Title: FA 10:0

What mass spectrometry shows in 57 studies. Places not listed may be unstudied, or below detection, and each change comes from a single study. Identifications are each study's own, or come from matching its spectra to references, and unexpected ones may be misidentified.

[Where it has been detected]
blood plasma (Homo sapiens) | 14 studies
blood serum (Homo sapiens) | 6 studies
blood serum (Mus musculus) | 6 studies
feces (Homo sapiens) | 4 studies
cecal contents (Mus musculus) | 3 studies
blood plasma (Mus musculus) | 3 studies
skeletal muscle (Bos taurus) | 2 studies
lung (Mus musculus) | 2 studies
colon contents (Mus musculus) | 2 studies
milk (Bos taurus) | 1 study
scalp (Homo sapiens) | 1 study
iPSC-derived cardiomyocytes (Homo sapiens) | 1 study
blood serum (Homo sapiens with Plasmodium falciparum) | 1 study
liver (Homo sapiens) | 1 study
left ventricle (Homo sapiens) | 1 study
cerebrospinal fluid (Homo sapiens) | 1 study
red blood cells (Homo sapiens) | 1 study
MDS-L cells (Homo sapiens) | 1 study
liver (Macaca fascicularis) | 1 study
blood serum (Macaca fascicularis) | 1 study
cecal contents (Mus musculus with Clostridioides difficile) | 1 study
blood (Mus musculus) | 1 study
blood plasma (Mus musculus with Plasmodium chabaudi) | 1 study
lung airways (Mus musculus) | 1 study
cecum (Mus musculus with Escherichia coli) | 1 study
cecum (Mus musculus) | 1 study
heart (Mus musculus) | 1 study
colon mucosa (Mus musculus) | 1 study
stomach contents (Mus musculus) | 1 study
proximal small intestine contents (Mus musculus) | 1 study
mid small intestine contents (Mus musculus) | 1 study
distal small intestine contents (Mus musculus) | 1 study
gastrocnemius muscle (Mus musculus) | 1 study
red blood cells (Mus musculus) | 1 study
rumen fluid (Ovis aries) | 1 study
hippocampus (Rattus norvegicus) | 1 study
right ventricle (Rattus norvegicus) | 1 study
gastrocnemius muscle (Rattus norvegicus) | 1 study
blood plasma (Rattus norvegicus) | 1 study
cultured cells (Salmonella enterica) | 1 study
feces (microbial community with Homo sapiens) | 1 study

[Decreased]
serum of adults with cholelithiasis vs serum of adults | cholelithiasis with Liver Qi Stagnation syndrome vs healthy | 2.3× (n=30)